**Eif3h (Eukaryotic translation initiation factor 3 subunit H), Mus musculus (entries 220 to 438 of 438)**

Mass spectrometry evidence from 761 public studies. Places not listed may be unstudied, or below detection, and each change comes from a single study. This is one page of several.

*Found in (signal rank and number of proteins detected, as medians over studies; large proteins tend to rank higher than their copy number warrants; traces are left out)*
microglia: no. 1400 of 5600 (10 studies, middle half 1100 to 1800)
hepatocytes: no. 1500 of 6600 (3 studies, 1100 to 1600)
cortical cultures (Mus musculus with Human alphaherpesvirus 1): no. 1200 of 4100 (1 study)
colon epithelial cells: no. 1300 of 4700 (5 studies, 740 to 1900)
glomerulus: no. 1400 of 5100 (4 studies, 1100 to 2300)
kidney tubules: no. 1500 of 6100 (2 studies)
splenic red pulp macrophages: no. 1500 of 6400 (1 study)
pancreatic cancer organoids: no. 1400 of 5100 (1 study)
C2C12 myoblasts: no. 800 of 1700 (1 study)
liver sinusoidal endothelial cells: no. 1600 of 6500 (1 study)
colon: no. 1100 of 3300 (12 studies, middle half 910 to 1200)
brown adipose tissue: no. 1300 of 4500 (10 studies, middle half 1200 to 1700)
visceral adipose tissue: no. 1600 of 6300 (2 studies, 1300 to 1800)
primary hepatocytes: no. 1400 of 4900 (2 studies, 1200 to 1500)
skin: no. 1000 of 2700 (3 studies, 920 to 1100)
glomerular endothelial cells: no. 1200 of 4000 (1 study)
cultured hippocampal neurons: no. 1300 of 4400 (1 study)
lung: no. 1500 of 5700 (19 studies, middle half 1200 to 1600)
sciatic nerve: no. 1500 of 5500 (6 studies, 830 to 2200)
distal colon: no. 1600 of 6000 (1 study)
mesangial cells: no. 1200 of 3500 (1 study)
synovial fluid: no. 900 of 2000 (1 study)
T cells: no. 1400 of 5100 (4 studies, 670 to 2000)
liver endothelial cells: no. 1300 of 4100 (1 study)
proximal colon: no. 1600 of 5900 (1 study)
hypothalamus: no. 1600 of 6200 (6 studies, 890 to 2200)
cecum: no. 1300 of 4200 (1 study)
colonic mucus: no. 800 of 1500 (1 study)
activated CD4+ T cells: no. 1400 of 4600 (2 studies, 980 to 1800)
colon crypt stem cells: no. 830 of 1600 (1 study)
rectus femoris muscle: no. 1100 of 2700 (1 study)
midbrain: no. 1500 of 5100 (1 study)
kidney abscess (Mus musculus with Staphylococcus aureus): no. 960 of 2100 (1 study)
Hoxb8-derived neutrophils: no. 1300 of 3900 (1 study)
cortical thymic epithelial cells: no. 1100 of 2900 (1 study)
blood myeloid cells: no. 1600 of 6000 (1 study)
retina: no. 1400 of 4500 (9 studies, middle half 1200 to 1800)
small intestine epithelium: no. 1400 of 4200 (2 studies, 1000 to 1900)
cortical GFP-negative cells: no. 1400 of 3900 (2 studies, 1000 to 1700)
8-cell embryo: no. 1100 of 2400 (3 studies, 950 to 1200)
subcutaneous adipose tissue: no. 1700 of 6200 (2 studies, 1600 to 1900)
skeletal muscle: no. 1300 of 3300 (15 studies, middle half 1100 to 1600)
kidney cortex: no. 940 of 1800 (1 study)
TtT/GF cells: no. 1000 of 2000 (1 study)
late 2-cell embryo: no. 1600 of 5200 (2 studies, 1600 to 1700)
alveolar type 2 cells: no. 1400 of 3700 (1 study)
brain endothelial cells: no. 1500 of 4300 (5 studies, 1100 to 2500)
neural retina: no. 1800 of 6200 (2 studies, 1700 to 1900)
splenic CD4+ T cells: no. 950 of 1700 (1 study)
soleus muscle: no. 1600 of 4800 (5 studies, 1200 to 2200)
cardiomyocytes: no. 1800 of 5800 (2 studies, 1300 to 2200)
heart: no. 1400 of 3800 (30 studies, middle half 1200 to 1800)
muscle: no. 1400 of 3500 (2 studies, 1100 to 1700)
colon absorptive progenitor cells: no. 950 of 1600 (1 study)
thalamus: no. 2200 of 8800 (1 study)
brain: no. 1800 of 5600 (37 studies, middle half 1400 to 2300)
cerebral cortex: no. 1700 of 4800 (12 studies, middle half 1600 to 2000)
prefrontal cortex: no. 1800 of 5600 (4 studies, 1200 to 2300)
saliva: no. 1300 of 2700 (1 study)
3T3-L1 adipocytes: no. 1300 of 3000 (1 study)
MII oocytes: no. 1800 of 5200 (2 studies, 1700 to 1800)
gastrocnemius muscle: no. 1400 of 3400 (5 studies, 1200 to 1800)
late 1-cell embryo: no. 1800 of 5200 (2 studies, 1700 to 1900)
cortex: no. 1900 of 5400 (2 studies, 1900 to 2000)
cerebellum: no. 2000 of 5500 (9 studies, middle half 1600 to 2000)
superior mesenteric artery: no. 1300 of 2400 (1 study)
pulmonary artery smooth muscle cells: no. 1300 of 2200 (1 study)
striatum: no. 2100 of 5700 (7 studies, 1500 to 2900)
mixed forebrain culture: no. 1600 of 3300 (1 study)
circle of Willis: no. 1800 of 4000 (1 study)
hippocampus: no. 1900 of 4400 (36 studies, middle half 1500 to 2100)
kidney (Mus musculus with Mouse kidney parvovirus): no. 1300 of 2100 (1 study)
corpus callosum: no. 2000 of 5100 (2 studies, 1800 to 2300)
cerebrospinal fluid: no. 1500 of 2800 (1 study)
olfactory bulb: no. 1700 of 3600 (3 studies, 1000 to 1900)
tendon: no. 1600 of 3000 (2 studies, 960 to 2200)
cecal submucosal edema: no. 1300 of 2100 (1 study)
prostate: no. 1600 of 3100 (2 studies, 1500 to 1700)
heart infarct border zone: no. 1600 of 2900 (1 study)
astrocytes: no. 2500 of 6800 (2 studies)
aorta: no. 1900 of 4000 (4 studies, 1300 to 2500)
frontal cortex: no. 2200 of 5400 (2 studies, 1800 to 2700)
brainstem: no. 2200 of 5000 (2 studies, 1400 to 2900)
muscle-tendon junction: no. 1800 of 3400 (1 study)
motor cortex: no. 1400 of 2100 (1 study)
sperm: no. 2100 of 4600 (2 studies, 1800 to 2500)
tibialis anterior muscle: no. 1800 of 3000 (1 study)
ventral tegmental area: no. 1900 of 3200 (1 study)
1-cell embryo: no. 1700 of 2500 (1 study)
dentate gyrus: no. 2600 of 4700 (1 study)
spinal cord: no. 2200 of 3300 (3 studies, 1300 to 2600)
naive CD4+ T cells: no. 2500 of 3800 (3 studies, 860 to 2900)
nucleus accumbens: no. 3300 of 5400 (1 study)

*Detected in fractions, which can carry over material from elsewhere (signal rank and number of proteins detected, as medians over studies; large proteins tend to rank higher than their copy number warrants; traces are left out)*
J774 macrophages, light membranes: no. 50 of 3100 (1 study)
MH-S cells, extracellular vesicles: no. 220 of 4300 (1 study)
neocortex, 80S ribosomes: no. 190 of 2200 (1 study)
macrophages, ribosomes: no. 160 of 1400 (1 study)
MC38 cells, culture medium: no. 200 of 1800 (1 study)
stem cells, chromatin: no. 330 of 4300 (1 study)
embryonic stem cells, ribosome-associated proteins: no. 140 of 730 (1 study)
embryonic stem cells, ribosome pellet: no. 140 of 730 (1 study)
bone marrow, cytoplasm: no. 480 of 7300 (1 study)
SCLC cells, extracellular vesicles: no. 300 of 2300 (1 study)
small intestinal epithelial cells, cytosol: no. 460 of 4900 (1 study)
embryonic fibroblasts, chromatin gradient fraction 3: no. 220 of 990 (1 study)
bone marrow-derived dendritic cells, phagosomes: no. 330 of 2300 (1 study)
C2C12 cells, cytoplasm: no. 620 of 6900 (1 study)
testis, 80S ribosomes: no. 290 of 1400 (1 study)
GT1-7 cells, mitochondria: no. 500 of 3400 (1 study)
hepatic stellate cells, cytosol: no. 480 of 3100 (1 study)
cortical neurons, membranes: no. 400 of 1900 (1 study)
embryonic stem cells, nucleus: no. 670 of 5400 (2 studies)
neocortex, polysomes: no. 410 of 2000 (1 study)
embryonic fibroblasts, membranes: no. 570 of 3700 (1 study)
embryonic stem cells, cytosol: no. 540 of 3300 (1 study)
pancreas, soluble fraction: no. 600 of 4000 (1 study)
primary myoblasts, cytoplasm: no. 620 of 3800 (1 study)
pancreatic cancer cells, culture medium: no. 530 of 2800 (1 study)
brain, nucleus: no. 560 of 3100 (1 study)
frontal cortex, synaptosomes: no. 560 of 3000 (1 study)
mesothelial cells, cytosol: no. 670 of 4200 (1 study)
GT1-7 cells, light organelle pellet: no. 610 of 3500 (1 study)
brain microvessels, microvascular fragments: no. 1000 of 9100 (1 study)
brain endothelial cells, extracellular vesicles: no. 780 of 4900 (1 study)
cerebral cortex, cytosol: no. 1100 of 8200 (1 study)
bone marrow neutrophils, neutrophil extracellular traps: no. 810 of 4600 (1 study)
Engelbreth-Holm-Swarm sarcoma, extracellular matrix: no. 490 of 1600 (1 study)
cortical neuron soma, soma: no. 940 of 5800 (1 study)
cancer-associated fibroblasts, culture medium: no. 720 of 3400 (1 study)
liver, post-nuclear supernatant: no. 770 of 3800 (1 study)
hippocampus, cytosol: no. 1100 of 7800 (1 study)
liver, nuclear extract: no. 1100 of 6500 (1 study)
cortical cultures, culture medium (Mus musculus with Human alphaherpesvirus 1): no. 680 of 2600 (1 study)
gastrocnemius muscle, soluble fraction: no. 910 of 4300 (1 study)
astrocytes, culture medium: no. 810 of 3400 (1 study)
T-cell blasts, exosomes: no. 780 of 3100 (1 study)
heart left ventricle, soluble fraction: no. 880 of 3800 (1 study)
liver, cytoplasm: no. 1200 of 6600 (1 study)
T-cell blasts, T-cell immunological synaptosomes: no. 830 of 3300 (1 study)
cortical cultures, culture medium: no. 740 of 2500 (1 study)
bone marrow neutrophils, neutrophil extracellular traps (Mus musculus with SFTS virus): no. 960 of 4200 (1 study)
retina, membranes: no. 980 of 4200 (1 study)
lung, nuclear extract: no. 1300 of 7400 (1 study)
spinal cord, insoluble fraction: no. 950 of 3800 (1 study)
small intestinal epithelial cells, membranes: no. 1400 of 6400 (1 study)
heart, membranes: no. 1200 of 4900 (1 study)
kidney, nuclear extract: no. 1500 of 7200 (1 study)
hepatic stellate cells, membranes: no. 1100 of 3900 (1 study)
pluripotent stem cells, chromatin: no. 1400 of 5600 (1 study)
epiblast stem cells, chromatin: no. 1200 of 4000 (1 study)
C2C12 cells, nucleus: no. 1500 of 5800 (1 study)
mesothelial cells, membranes: no. 1700 of 6000 (1 study)
bone marrow, membranes: no. 2100 of 8500 (1 study)
gonadal white adipocytes, culture medium: no. 2000 of 6900 (1 study)
cerebral cortex, synaptosomes: no. 2400 of 8100 (1 study)
hippocampus, synaptosomes: no. 2400 of 8100 (1 study)

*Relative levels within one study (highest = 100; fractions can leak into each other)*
thymus 100, spleen 47, lung 24, kidney 7
blastocyst 100, morula 65, 8-cell embryo 58, 4-cell embryo 37, down to late 1-cell embryo 31
BV-2 cells 100, cultured microglia 94, microglia 39
paw skin 100, dorsal root ganglion 73, dorsal spinal cord 26, sciatic nerve 26
fractions of neural stem cells: cytosol 100, whole 58, nucleus 22
fractions of 4T1 cells: 2800 g pellet 100, large extracellular vesicles 48, small extracellular vesicles 27, blebbisomes 20, down to motile vesicles 2

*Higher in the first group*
mouse oocytes and preimplantation embryos | 8-cell embryo vs 4-cell embryo | 1.6× (n=3)
aorta segments of adult male Apoe-/- mice | angiotensin II infusion vs saline | 1.7× (n=48)
primary B cells from mouse lymph nodes, activated in culture | LPS + IL-4 stimulation vs naive | 2.7× (n=3)
primary B cells from mouse lymph nodes | activated vs naive | 3× (n=3)
CD19+ B cells sorted from lymph nodes of adult C57BL/6 mice | LPS and IL-4 (24 h) vs naive | 2.2× (n=3)
B cells purified from lymph nodes of adult C57BL/6 mice | anti-CD40 (40 h) vs naive | 1.8× (n=3)
B cells purified from lymph nodes of adult C57BL/6 mice | anti-CD40 + IL-4 (40 h) vs naive | 2.4× (n=3)
B cells purified from lymph nodes of adult C57BL/6 mice | anti-IgM (40 h) vs naive | 2.7× (n=3)
B cells purified from lymph nodes of adult C57BL/6 mice | anti-IgM + anti-CD40 (40 h) vs naive | 2.6× (n=3); this study has 2 more such comparisons
blastocysts from C57BL/6J female x PWK/PhJ male mice, cultured in vitro from 8-cell embryos vs full-grown oocytes of C57BL/6J female mice | blastocyst vs full-grown oocyte | 2.9× (n=2)
CD8+ T cells from wild-type mice | CD3/CD28 stimulation for 48 h vs not stimulated, Foxk1 knockout | 1.9× (n=4)
medium conditioned for 24 h by gonadal white adipose tissue adipocytes from high-fat-diet-fed mice | medium from Atg7 knockout adipocytes vs medium from wild type adipocytes, both on high-fat diet | 1.5× (n=4)
hearts of 26-day-old Bud23 fl/fl mice | Bud23 knockout (Mck-Cre) vs Cre-negative littermate control | 1.9× (n=3)
heart tissue of mice | heterozygous Chchd10 mutant knock-in vs wild type | 1.4× (n=4)
heart of young mice | cardiac-specific Cox10 knockout vs wild type | 1.3× (n=5)
kidney of adult mice | unilateral ureteral obstruction vs sham operation | 2.6× (n=5)
liver of LAP-tTA/tetO-MYC mice | MYC-driven hepatocellular carcinoma (MYC on) vs normal liver (MYC off) | 3.5× (n=9)
mouse oocytes and pre-implantation embryos, zona pellucida removed | morula vs 8-cell embryo | 2.1× (n=2)
naive CD4+ T cells purified from spleens of mice | 24 h activation with anti-CD3/CD28 vs resting, young mice | 2.1× (n=3)
mouse NIH-3T3 fibroblasts | valinomycin vs vehicle | 2.1× (n=3)
primary hepatocytes isolated from liver of adult male C57BL/6NTac mice and 2D-cultured vs liver of adult male C57BL/6NTac mice | 24 h 2D culture of primary hepatocytes vs whole liver | 2.1× (n=8)

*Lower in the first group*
primary B cells from mouse lymph nodes, activated in culture | rapamycin vs no rapamycin, both with anti-IgM + anti-CD40 + IL-4 | 1.7× (n=3)
mouse Ba/F3 cells expressing FLT3-ITD with the insertion in the tyrosine kinase domain | quizartinib (24 h) vs untreated | 1.6× (n=4)
brain of C57BL/6J mice | 4 weeks vs 1 week of age | 1.6× (n=9)
mouse embryonic fibroblasts and early iPSC colonies during reprogramming with Yamanaka factors | CYLD-deficient vs wild-type, day 3 of reprogramming | 1.6× (n=3)
neutrophils differentiated from mouse Hoxb8 cells for 4 days vs mouse Hoxb8 cell-derived progenitors, before differentiation | day 4 neutrophils vs day 0 progenitors, control cells | 1.7× (n=3)
sorted male germ cells from mouse testis | zygotene vs leptotene spermatocytes | 1.6× (n=3)

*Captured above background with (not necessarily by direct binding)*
brain tissue of wild-type and R6/2 Huntington's disease model mice, co-immunoprecipitation | anti-RBM5 rabbit antibody pull-down vs no-antibody control, wild type | quantified only in WT RBM5 rabbit Ab (n=4)
immunoprecipitates from brain hemispheres of newborn (P0) mice | anti-MYT1L pull-down vs IgG control, in wild-type mice | 230× (n=3)
immunoprecipitates from brain hemispheres of newborn (P0) mice | anti-MYT1L pull-down vs IgG control, in heterozygous Myt1l mutant mice | 750× (n=3)
immunoprecipitates from brain hemispheres of newborn (P0) mice | anti-MYT1L pull-down vs IgG control, in homozygous Myt1l mutant mice | 230× (n=3)
anti-FLAG pull-downs from Eif4a2-knockout mouse embryonic stem cells | FLAG-Eif4a2 isoform 1 pull-down vs empty FLAG vector | 12× (n=3)
streptavidin pull-downs from mouse N2a cells stably expressing myc-APEX2-CCNF | APEX2-CCNF biotinylation with biotin-phenol vs without biotin-phenol | quantified only in with biotin-phenol (n=3)
nucleic acid affinity pull-downs from lysates of mouse RAW 264.7 macrophages | 5' cap0 ssRNA vs 5' hydroxyl ssRNA | 27× (n=4)
nucleic acid affinity pull-downs from lysates of mouse RAW 264.7 macrophages | 5' cap1 ssRNA vs 5' hydroxyl ssRNA | 11× (n=4)
nucleic acid affinity pull-downs from lysates of mouse RAW 264.7 macrophages | 5' cap0 dsRNA vs 5' hydroxyl dsRNA | 1800× (n=4)

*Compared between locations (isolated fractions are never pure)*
extracellular vesicles from mouse 4T1 breast cancer cells | MoVes vs small EVs | 11× lower (n=3)
extracellular vesicles from mouse 4T1 breast cancer cells | MoVes vs large EVs | 24× lower (n=3)
Mus musculus | isolated brain endothelial cells vs full brain tissue | 1.7× lower (n=4)
Mus musculus | dorsal spinal cord vs dorsal root ganglia | 2.8× lower (n=6)
Mus musculus nuclear extract | kidney vs liver, ZT4 | 1.6× lower (n=3)
Mus musculus nuclear extract | kidney vs liver, ZT7 | 1.9× lower (n=3)
Mus musculus | liver vs brain | 1.6× higher (n=2)
Mus musculus | liver vs brain | 1.7× higher (n=2)
Mus musculus | lung vs kidney | 3× higher (n=3)
Mus musculus nuclear extract | lung vs liver, ZT7 | 3× lower (n=3)
mouse neural stem cells | nucleus vs whole cell input | 2.6× lower (n=4)
mouse neural stem cells | nucleus vs cytosol | 4.5× lower (n=4)
Mus musculus | outer nuclear layer vs photoreceptor segments, in control mice | 2.3× lower (n=6)
Mus musculus | epithelial cell-enriched fraction vs whole jejunum tissue | 2× lower (n=9)
Mus musculus T-cell blasts | TIS vs parental cell lysate | 3.7× lower (n=3)
Mus musculus | thymus vs spleen | 1.7× higher (n=3)

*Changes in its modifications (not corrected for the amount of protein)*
S183 phosphorylation (Q91WK2): mouse 3T3-L1 adipocytes differentiated in culture | dexamethasone vs untreated, both insulin-stimulated | 2.1× lower (n=4)
S183 phosphorylation (Q91WK2): mouse Ba/F3 pro-B cells expressing JAK2 | JAK2 V617F vs wild-type JAK2, both untreated | 1.9× lower (n=4)
S191 phosphorylation (Q91WK2): liver of mice | long-acting glucagon analogue vs vehicle, chow diet | 3.2× higher (n=4)
S34 phosphorylation (Q91WK2): hippocampus of adult male C57BL/6N mice | pilocarpine-induced status epilepticus vs mock treatment, both 4 h after, diazepam given to both | 1.9× higher (n=4)
S34 phosphorylation (Q91WK2): hippocampus of adult male C57BL/6N mice | pilocarpine-induced status epilepticus vs mock treatment, both 24 h after, diazepam given to both | 2.4× higher (n=4)